**secE (Protein translocase subunit SecE), Pseudomonas aeruginosa**

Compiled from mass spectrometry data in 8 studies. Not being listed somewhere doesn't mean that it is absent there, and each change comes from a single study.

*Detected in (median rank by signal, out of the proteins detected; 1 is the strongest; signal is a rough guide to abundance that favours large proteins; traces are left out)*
* cultured cells (Pseudomonas aeruginosa with Pseudomonas phage WCHPA-P1)	no. 610 of 3400 (1 study)
* cultured cells	no. 1700 of 3300 (7 studies, 1300 to 2600)
* cultured cells (Pseudomonas aeruginosa with Pseudomonas phage phiKZ)	no. 1900 of 3300 (1 study)